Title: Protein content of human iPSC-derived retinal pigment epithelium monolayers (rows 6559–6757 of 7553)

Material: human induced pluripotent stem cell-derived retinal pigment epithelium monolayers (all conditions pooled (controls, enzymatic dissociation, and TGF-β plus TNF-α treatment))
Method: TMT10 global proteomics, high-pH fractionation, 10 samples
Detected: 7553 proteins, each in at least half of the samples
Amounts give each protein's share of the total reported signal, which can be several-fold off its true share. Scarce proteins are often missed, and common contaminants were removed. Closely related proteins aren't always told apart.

rank,gene name,accession,protein name,share (ppm)
6559,CNST,Q6PJW8,Consortin,6.8
6560,GNA14,O95837,Guanine nucleotide-binding protein subunit alpha-14,6.8
6561,FGD6,Q6ZV73,"FYVE, RhoGEF and PH domain-containing protein 6",6.8
6562,SRGAP2/SRGAP2B/SRGAP2C,O75044,SLIT-ROBO Rho GTPase-activating protein 2,6.8
6563,TNFRSF12A,Q9NP84,Tumor necrosis factor receptor superfamily member 12A,6.8
6564,GGACT,Q9BVM4,Gamma-glutamylaminecyclotransferase,6.8
6565,ENO3,P13929,Beta-enolase,6.8
6566,SETD5,Q9C0A6,Histone-lysine N-methyltransferase SETD5,6.8
6567,DERPC,P0CG12,Decreased expression in renal and prostate cancer protein,6.7
6568,M0R2C6,M0R2C6,serine--tRNA ligase,6.7
6569,GFOD2,Q3B7J2,Glucose-fructose oxidoreductase domain-containing protein 2,6.7
6570,SIRT5,Q9NXA8,"NAD-dependent protein deacylase sirtuin-5, mitochondrial",6.7
6571,TOE1,Q96GM8,Target of EGR1 protein 1,6.7
6572,WDR55,Q9H6Y2,WD repeat-containing protein 55,6.7
6573,KIF20B,Q96Q89,Kinesin-like protein KIF20B,6.7
6574,TRMU,O75648,Mitochondrial tRNA-specific 2-thiouridylase 1,6.7
6575,TMEM41A,Q96HV5,Transmembrane protein 41A,6.7
6576,ANO6,Q4KMQ2,Anoctamin-6,6.7
6577,ENTR1,Q96C92,Endosome-associated-trafficking regulator 1,6.7
6578,RAB22A/RAB31,Q9UL26,Ras-related protein Rab-22A,6.7
6579,TBP/TBPL2,P20226,TATA-box-binding protein,6.7
6580,TNIP1,Q15025,TNFAIP3-interacting protein 1,6.7
6581,ILDR2,Q71H61,Immunoglobulin-like domain-containing receptor 2,6.7
6582,SREBF2,Q12772,Sterol regulatory element-binding protein 2,6.7
6583,BAZ2B,Q9UIF8,Bromodomain adjacent to zinc finger domain protein 2B,6.6
6584,TGFBR3,Q03167,Transforming growth factor beta receptor type 3,6.6
6585,C2CD2,Q9Y426,C2 domain-containing protein 2,6.6
6586,C7orf25,Q9BPX7,UPF0415 protein C7orf25,6.6
6587,OGFOD1,Q8N543,Prolyl 3-hydroxylase OGFOD1,6.6
6588,AIF1L,Q9BQI0,Allograft inflammatory factor 1-like,6.6
6589,NCALD,P61601,Neurocalcin-delta,6.6
6590,FNIP2,Q9P278,Folliculin-interacting protein 2,6.5
6591,ACD,Q96AP0,Adrenocortical dysplasia protein homolog,6.5
6592,SULT1A4/SULT1A3,P0DMN0,Sulfotransferase 1A4,6.5
6593,MREG,Q8N565,Melanoregulin,6.5
6594,PIK3R1,P27986,Phosphatidylinositol 3-kinase regulatory subunit alpha,6.5
6595,SLC25A30,Q5SVS4,Kidney mitochondrial carrier protein 1,6.5
6596,RALGAPA2,Q2PPJ7,Ral GTPase-activating protein subunit alpha-2,6.5
6597,TACC3,Q9Y6A5,Transforming acidic coiled-coil-containing protein 3,6.5
6598,LSM1,O15116,U6 snRNA-associated Sm-like protein LSm1,6.5
6599,PPIP5K1,Q6PFW1,Inositol hexakisphosphate and diphosphoinositol-pentakisphosphate kinase 1,6.5
6600,GTF2H5,Q6ZYL4,General transcription factor IIH subunit 5,6.5
6601,NR2C2AP,Q86WQ0,Nuclear receptor 2C2-associated protein,6.5
6602,ZFHX4,Q86UP3,Zinc finger homeobox protein 4,6.5
6603,SPTY2D1,Q68D10,Protein SPT2 homolog,6.5
6604,SPHK2,Q9NRA0,Sphingosine kinase 2,6.5
6605,ABLIM2,Q6H8Q1,Actin-binding LIM protein 2,6.5
6606,ARHGAP20,Q9P2F6,Rho GTPase-activating protein 20,6.5
6607,KLHL26,Q53HC5,Kelch-like protein 26,6.5
6608,ANAPC4,Q9UJX5,Anaphase-promoting complex subunit 4,6.5
6609,NFATC3,Q12968,"Nuclear factor of activated T-cells, cytoplasmic 3",6.5
6610,ELAPOR2,A8MWY0,Endosome/lysosome-associated apoptosis and autophagy regulator family member 2,6.5
6611,PIGH,Q14442,Phosphatidylinositol N-acetylglucosaminyltransferase subunit H,6.5
6612,IMP3,Q9NV31,U3 small nucleolar ribonucleoprotein protein IMP3,6.5
6613,ZNF292,O60281,Zinc finger protein 292,6.4
6614,TOPORS,Q9NS56,E3 ubiquitin-protein ligase Topors,6.4
6615,BSCL2,Q96G97,Seipin,6.4
6616,TLCD4,Q96MV1,TLC domain-containing protein 4,6.4
6617,PCYT1B,Q9Y5K3,Choline-phosphate cytidylyltransferase B,6.4
6618,GORASP1,Q9BQQ3,Golgi reassembly-stacking protein 1,6.4
6619,RPS6KC1,Q96S38,Ribosomal protein S6 kinase delta-1,6.4
6620,FAM98C,Q17RN3,Protein FAM98C,6.4
6621,USP16,Q9Y5T5,Ubiquitin carboxyl-terminal hydrolase 16,6.4
6622,UXS1,Q8NBZ7,UDP-glucuronic acid decarboxylase 1,6.4
6623,MMTAG2,Q9BU76,Multiple myeloma tumor-associated protein 2,6.4
6624,CEPT1,Q9Y6K0,Choline/ethanolaminephosphotransferase 1,6.4
6625,MDP1,Q86V88,Magnesium-dependent phosphatase 1,6.4
6626,TIMM17A,Q99595,Mitochondrial import inner membrane translocase subunit Tim17-A,6.4
6627,CHPF2,Q9P2E5,Chondroitin sulfate glucuronyltransferase,6.4
6628,ANGEL1,Q9UNK9,Protein angel homolog 1,6.4
6629,HMBOX1,Q6NT76,Homeobox-containing protein 1,6.4
6630,FBXO11,Q86XK2,F-box only protein 11,6.3
6631,ZNF711,Q9Y462,Zinc finger protein 711,6.3
6632,GPATCH1,Q9BRR8,G patch domain-containing protein 1,6.3
6633,CEP97,Q8IW35,Centrosomal protein of 97 kDa,6.3
6634,PEX6,Q13608,Peroxisomal ATPase PEX6,6.3
6635,WEE1,P30291,Wee1-like protein kinase,6.3
6636,VCPKMT,Q9H867,Protein N-lysine methyltransferase METTL21D,6.3
6637,BMP1,P13497,Bone morphogenetic protein 1,6.3
6638,CXXC5,Q7LFL8,CXXC-type zinc finger protein 5,6.3
6639,NPRL3,Q12980,GATOR1 complex protein NPRL3,6.3
6640,NFKBIB,Q15653,NF-kappa-B inhibitor beta,6.3
6641,KAT5,Q92993,Histone acetyltransferase KAT5,6.3
6642,PARP16,Q8N5Y8,Protein mono-ADP-ribosyltransferase PARP16,6.3
6643,SNRK,Q9NRH2,SNF-related serine/threonine-protein kinase,6.2
6644,FBXL8,Q96CD0,F-box/LRR-repeat protein 8,6.2
6645,WDR83,Q9BRX9,WD repeat domain-containing protein 83,6.2
6646,SEC11C,Q9BY50,Signal peptidase complex catalytic subunit SEC11C,6.2
6647,SNX15,Q9NRS6,Sorting nexin-15,6.2
6648,PDGFA,P04085,Platelet-derived growth factor subunit A,6.2
6649,AVEN,Q9NQS1,Cell death regulator Aven,6.2
6650,KCT2,Q8NC54,Keratinocyte-associated transmembrane protein 2,6.2
6651,ANKRD50,Q9ULJ7,Ankyrin repeat domain-containing protein 50,6.2
6652,EFNB2,P52799,Ephrin-B2,6.2
6653,GPT2,Q8TD30,Alanine aminotransferase 2,6.2
6654,AP5S1,Q9NUS5,AP-5 complex subunit sigma-1,6.2
6655,PALD1,Q9ULE6,Paladin,6.2
6656,RMDN2,Q96LZ7,Regulator of microtubule dynamics protein 2,6.2
6657,SLC25A19,Q9HC21,Mitochondrial thiamine pyrophosphate carrier,6.2
6658,TBPL1,P62380,TATA box-binding protein-like 1,6.2
6659,IRS1,P35568,Insulin receptor substrate 1,6.2
6660,POLR3F,Q9H1D9,DNA-directed RNA polymerase III subunit RPC6,6.2
6661,ARL14EP,Q8N8R7,ARL14 effector protein,6.2
6662,TTI1,O43156,TELO2-interacting protein 1 homolog,6.2
6663,CCDC92,Q53HC0,Coiled-coil domain-containing protein 92,6.2
6664,CD320,Q9NPF0,CD320 antigen,6.2
6665,TMEM14C,Q9P0S9,Transmembrane protein 14C,6.2
6666,C3orf33,Q6P1S2,Protein C3orf33,6.2
6667,GNA12,Q03113,Guanine nucleotide-binding protein subunit alpha-12,6.2
6668,ATF6,P18850,Cyclic AMP-dependent transcription factor ATF-6 alpha,6.1
6669,RBX1,P62877,E3 ubiquitin-protein ligase RBX1,6.1
6670,DDHD1,Q8NEL9,Phospholipase DDHD1,6.1
6671,NSD2,O96028,Histone-lysine N-methyltransferase NSD2,6.1
6672,RNF216,Q9NWF9,E3 ubiquitin-protein ligase RNF216,6.1
6673,PIGQ,Q9BRB3,Phosphatidylinositol N-acetylglucosaminyltransferase subunit Q,6.1
6674,NRAP,Q86VF7,Nebulin-related-anchoring protein,6.1
6675,SPDL1,Q96EA4,Protein Spindly,6.1
6676,SNX13,Q9Y5W8,Sorting nexin-13,6.1
6677,SAP30,O75446,Histone deacetylase complex subunit SAP30,6.1
6678,LCOR,Q96JN0,Ligand-dependent corepressor,6.1
6679,IGFALS,P35858,Insulin-like growth factor-binding protein complex acid labile subunit,6.1
6680,USP1,O94782,Ubiquitin carboxyl-terminal hydrolase 1,6.1
6681,SMYD3,Q9H7B4,Histone-lysine N-methyltransferase SMYD3,6.1
6682,STAT2,P52630,Signal transducer and activator of transcription 2,6
6683,DEF8,Q6ZN54,Differentially expressed in FDCP 8 homolog,6
6684,SYDE1,Q6ZW31,Rho GTPase-activating protein SYDE1,6
6685,SIGMAR1,Q99720,Sigma non-opioid intracellular receptor 1,6
6686,GBA2,Q9HCG7,Non-lysosomal glucosylceramidase,6
6687,TRMT61B,Q9BVS5,"tRNA (adenine(58)-N(1))-methyltransferase, mitochondrial",6
6688,SLC25A16,P16260,Solute carrier family 25 member 16,6
6689,ANAPC16,Q96DE5,Anaphase-promoting complex subunit 16,6
6690,NCAPH,Q15003,Condensin complex subunit 2,6
6691,THG1L,Q9NWX6,Probable tRNA(His) guanylyltransferase,6
6692,SNX11,Q9Y5W9,Sorting nexin-11,6
6693,RSRC1,Q96IZ7,Serine/Arginine-related protein 53,6
6694,MALSU1,Q96EH3,Mitochondrial assembly of ribosomal large subunit protein 1,6
6695,LYRM7,Q5U5X0,Complex III assembly factor LYRM7,5.9
6696,TK1,P04183,"Thymidine kinase, cytosolic",5.9
6697,TMED3,Q9Y3Q3,Transmembrane emp24 domain-containing protein 3,5.9
6698,TUBGCP4,Q9UGJ1,Gamma-tubulin complex component 4,5.9
6699,SLC25A42,Q86VD7,Mitochondrial coenzyme A transporter SLC25A42,5.9
6700,CBLL1,Q75N03,E3 ubiquitin-protein ligase Hakai,5.9
6701,HSPBAP1,Q96EW2,HSPB1-associated protein 1,5.9
6702,PRKN,O60260,E3 ubiquitin-protein ligase parkin,5.9
6703,RXRA,P19793,Retinoic acid receptor RXR-alpha,5.9
6704,TSPAN33,Q86UF1,Tetraspanin-33,5.9
6705,MARS2,Q96GW9,"Methionine--tRNA ligase, mitochondrial",5.9
6706,ZNF143,P52747,Zinc finger protein 143,5.9
6707,NOMO1,Q15155,BOS complex subunit NOMO1,5.9
6708,CEP76,Q8TAP6,Centrosomal protein of 76 kDa,5.8
6709,CCDC77,Q9BR77,Coiled-coil domain-containing protein 77,5.8
6710,TRAF3,Q13114,TNF receptor-associated factor 3,5.8
6711,KPTN,Q9Y664,KICSTOR complex protein kaptin,5.8
6712,MTMR8,Q96EF0,"Phosphatidylinositol-3,5-bisphosphate 3-phosphatase MTMR8",5.8
6713,SPON1,Q9HCB6,Spondin-1,5.8
6714,FRG1,Q14331,Protein FRG1,5.8
6715,CNGB3,Q9NQW8,Cyclic nucleotide-gated channel beta-3,5.8
6716,ABCA13,Q86UQ4,ATP-binding cassette sub-family A member 13,5.8
6717,LIAS,O43766,"Lipoyl synthase, mitochondrial",5.8
6718,HUS1,O60921,Checkpoint protein HUS1,5.8
6719,JMJD7,P0C870,Bifunctional peptidase and (3S)-lysyl hydroxylase JMJD7,5.8
6720,RGL2,O15211,Ral guanine nucleotide dissociation stimulator-like 2,5.8
6721,NSMCE2,Q96MF7,E3 SUMO-protein ligase NSE2,5.8
6722,INIP,Q9NRY2,SOSS complex subunit C,5.8
6723,TAF3,Q5VWG9,Transcription initiation factor TFIID subunit 3,5.8
6724,PRR36,Q9H6K5,Proline-rich protein 36,5.8
6725,EIF4E3,Q8N5X7,Eukaryotic translation initiation factor 4E type 3,5.8
6726,FRS2,Q8WU20,Fibroblast growth factor receptor substrate 2,5.8
6727,CHEK2,O96017,Serine/threonine-protein kinase Chk2,5.8
6728,TMEM231,Q9H6L2,Transmembrane protein 231,5.8
6729,MZT2B/MZT2A,Q6NZ67,Mitotic-spindle organizing protein 2B,5.8
6730,MT-ND1,P03886,NADH-ubiquinone oxidoreductase chain 1,5.8
6731,VARS2,Q5ST30,"Valine--tRNA ligase, mitochondrial",5.8
6732,WDR46,O15213,WD repeat-containing protein 46,5.8
6733,INPP5B,P32019,"Type II inositol 1,4,5-trisphosphate 5-phosphatase",5.8
6734,KBTBD4,Q9NVX7,Kelch repeat and BTB domain-containing protein 4,5.7
6735,ZNHIT2,Q9UHR6,Zinc finger HIT domain-containing protein 2,5.7
6736,ELL,P55199,RNA polymerase II elongation factor ELL,5.7
6737,ABHD2,P08910,Monoacylglycerol lipase ABHD2,5.7
6738,SLBP,Q14493,Histone RNA hairpin-binding protein,5.7
6739,BNIP3L,O60238,BCL2/adenovirus E1B 19 kDa protein-interacting protein 3-like,5.7
6740,FAM8A1,Q9UBU6,Protein FAM8A1,5.7
6741,HERPUD2,Q9BSE4,Homocysteine-responsive endoplasmic reticulum-resident ubiquitin-like domain member 2 protein,5.7
6742,ANKRD13D,Q6ZTN6,Ankyrin repeat domain-containing protein 13D,5.7
6743,TMEM63A,O94886,Mechanosensitive cation channel TMEM63A,5.7
6744,GRAMD1A,Q96CP6,Protein Aster-A,5.7
6745,CCNO,P22674,Cyclin-O,5.7
6746,PPIC,P45877,Peptidyl-prolyl cis-trans isomerase C,5.7
6747,PAXIP1,Q6ZW49,PAX-interacting protein 1,5.6
6748,ZBTB33,Q86T24,Transcriptional regulator Kaiso,5.6
6749,RBP7,Q96R05,Retinoid-binding protein 7,5.6
6750,CCDC117,Q8IWD4,Coiled-coil domain-containing protein 117,5.6
6751,APBA2,Q99767,Amyloid-beta A4 precursor protein-binding family A member 2,5.6
6752,RENBP,P51606,N-acylglucosamine 2-epimerase,5.6
6753,METTL1,Q9UBP6,tRNA (guanine-N(7)-)-methyltransferase,5.6
6754,RNF170,Q96K19,E3 ubiquitin-protein ligase RNF170,5.6
6755,SLC19A1,P41440,Reduced folate transporter,5.6
6756,NUDT15,Q9NV35,Nucleotide triphosphate diphosphatase NUDT15,5.6
6757,TRMT61A,Q96FX7,tRNA (adenine(58)-N(1))-methyltransferase catalytic subunit TRMT61A,5.6